# ADHFE1 (Hydroxyacid-oxoacid transhydrogenase, mitochondrial) in Homo sapiens

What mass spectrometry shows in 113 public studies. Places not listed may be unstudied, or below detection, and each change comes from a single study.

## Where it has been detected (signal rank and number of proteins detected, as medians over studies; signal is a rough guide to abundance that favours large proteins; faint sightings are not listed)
  right ventricle myocardium [rank 390 of 2600 (1 study)]
  soleus muscle [rank 650 of 4700 (2 studies, 600 to 690)]
  left ventricle [rank 690 of 5000 (5 studies, 540 to 1000)]
  muscle-tendon tissue [rank 570 of 3000 (1 study)]
  heart left ventricle [rank 690 of 4300 (4 studies, 600 to 940)]
  interventricular septum [rank 820 of 5400 (1 study)]
  primary hepatocytes [rank 830 of 4900 (3 studies, 640 to 920)]
  left ventricle myocardium [rank 640 of 2700 (2 studies, 350 to 920)]
  hepatocytes [rank 740 of 3500 (7 studies, 520 to 1200)]
  liver [rank 1000 of 4700 (19 studies, middle half 870 to 1400)]
  right atrium [rank 1200 of 5200 (2 studies, 1100 to 1300)]
  hepatocyte spheroids [rank 940 of 3200 (3 studies, 760 to 1300)]
  left atrium [rank 1300 of 5300 (1 study)]
  myocardium [rank 960 of 2800 (1 study)]
  kidney tubulointerstitium [rank 1500 of 6800 (1 study)]
  skeletal muscle fibers [rank 890 of 2300 (6 studies, 280 to 1200)]
  right atrial appendage [rank 1300 of 3900 (1 study)]
  skeletal muscle [rank 1000 of 2100 (14 studies, middle half 630 to 1300)]
  medulla oblongata [rank 1300 of 2900 (1 study)]
  occipital artery [rank 1700 of 4200 (1 study)]
  heart [rank 1600 of 3500 (4 studies, 600 to 2000)]
  type 1 skeletal muscle fibers [rank 1200 of 1900 (1 study)]
  type 2 skeletal muscle fibers [rank 1200 of 1900 (1 study)]
  kidney cortex [rank 1900 of 4600 (2 studies, 1800 to 2000)]
  temporal artery [rank 1800 of 4200 (1 study)]
  HepaRG cells [rank 1400 of 2200 (3 studies, 1300 to 1400)]
  kidney [rank 1900 of 4200 (4 studies, 1700 to 2400)]
  liver spheroids [rank 2700 of 5900 (1 study)]
  kidney tubules [rank 2500 of 5000 (1 study)]
  iPSC-derived retinal pigment epithelium [rank 3200 of 7600 (1 study)]
  exocrine pancreas [rank 3100 of 6700 (1 study)]
  subcutaneous adipose tissue [rank 2700 of 4800 (2 studies, 1600 to 3800)]
  prefrontal cortex [rank 3700 of 8500 (1 study)]
  liver metastasis [rank 3400 of 7000 (1 study)]
  cultured adipocytes [rank 3200 of 6000 (1 study)]
  pancreatic islets [rank 2900 of 4700 (1 study)]
  pancreas [rank 3200 of 5500 (2 studies, 2400 to 3900)]
  substantia nigra [rank 3000 of 5000 (2 studies, 2500 to 3600)]
  breast [rank 3700 of 7300 (1 study)]
  brain [rank 3500 of 6300 (1 study)]
  retinal pigment epithelium [rank 3800 of 7100 (1 study)]
  hippocampus [rank 2900 of 4200 (3 studies, 2600 to 3700)]
  white matter [rank 3800 of 6900 (1 study)]
  CA1 region of hippocampus [rank 3600 of 5300 (1 study)]
  thoracic aorta [rank 4200 of 6800 (1 study)]
  cardiac organoids [rank 4300 of 6600 (1 study)]
  metastatic pancreatic ductal adenocarcinoma tumor [rank 4700 of 7000 (1 study)]
  colorectal tumor [rank 6500 of 10000 (1 study)]

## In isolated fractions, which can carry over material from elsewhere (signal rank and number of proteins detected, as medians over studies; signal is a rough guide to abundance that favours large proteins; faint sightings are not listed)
  liver, mitochondria [rank 91 of 520 (1 study)]
  liver, low-speed pellet [rank 1000 of 3600 (1 study)]

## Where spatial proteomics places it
  mitochondrial matrix [NCI-H322 cells]

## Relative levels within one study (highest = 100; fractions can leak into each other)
  hepatocytes 100, Kupffer cells 1, hepatic stellate cells 1
  adipocytes 100, white adipose tissue 7, stromal vascular fraction 2

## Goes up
  INCB054329 vs vehicle in DSP-corrected organoids — human pluripotent stem cell-derived cardiac organoids (DM-matured) with corrected DSP gene — 1.6× (n=4)
  directed maturation protocol vs serum-free protocol — human pluripotent stem cell-derived cardiac organoids — 2.1× (n=4)
  day 60 vs day 5 of maturation, wild type — human iPSC-derived cardiomyocytes — 3.9× (n=3)
  day 60 vs day 5 of maturation, cTnC D65A mutant — human iPSC-derived cardiomyocytes — 9.4× (n=3)
  day 17 of differentiation vs day 0 iPSCs — human Ff-I01 iPSCs differentiated into hepatocyte-like cells in 2D culture — 5.8× (n=2)
  day 21 of differentiation vs day 0 iPSCs — human Ff-I01 iPSCs differentiated into hepatocyte-like cells in 2D culture — 5.2× (n=3)
  hepatocellular carcinoma vs intrahepatic cholangiocarcinoma on normal liver — fresh-frozen tumour tissue from patients with liver or bile duct cancers — 65× (n=6)
  long-term endurance training vs untrained, in men — vastus lateralis skeletal muscle of adult men — 1.4× (n=9)

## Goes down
  triple-negative breast tumor vs matched adjacent non-tumor tissue — surgically resected breast tissue from patients with triple-negative breast cancer — 2.2× (n=9)
  hepatocellular carcinoma tumor vs adjacent non-tumor tissue — liver tissue from patients with hepatocellular carcinoma — 5.1× (n=124)
  hepatocellular carcinoma tumor vs matched adjacent non-tumor tissue — liver tissue of hepatocellular carcinoma patients — 3.8× (n=8)
  lymphocyte-rich hepatocellular carcinoma vs adjacent normal tissue — formalin-fixed paraffin-embedded liver tissue from patients with hepatocellular carcinoma — 1.9× (n=13)
  severe alcohol-related hepatitis vs healthy liver — RIPA-soluble protein fraction of human liver tissue — 4× (n=11)
  alcohol-related cirrhosis vs healthy liver — RIPA-soluble protein fraction of human liver tissue — 2.6× (n=11)
  squamous cell carcinoma vs adenocarcinoma — early-stage non-small cell lung cancer tumours — 1.4× (n=32)
  large cell carcinoma vs adenocarcinoma — early-stage non-small cell lung cancer tumours — 1.5× (n=22)
  48 h after enzymatic dissociation vs undissociated monolayer — human induced pluripotent stem cell-derived retinal pigment epithelium monolayers — 1.9× (n=3)

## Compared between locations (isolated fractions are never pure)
  primary adipocytes vs stromal vascular fraction — Homo sapiens — 28× higher (n=7)
  density fraction 4 (endo-lysosomal-enriched EVs) vs fraction 1 (plasma membrane-enriched EVs) — extracellular vesicles isolated by density gradient from postmortem brain tissue of individuals with Alzheimer's disease — 4.5× lower (n=8)
  hepatic stellate cells vs hepatocytes — Homo sapiens — 600× lower (n=3)
  liver sinusoidal endothelial cells vs hepatocytes — Homo sapiens — quantified only in Hepatocytes (n=3)
  islets vs exocrine tissue, non-pregnant — Homo sapiens — 3.1× lower (n=6)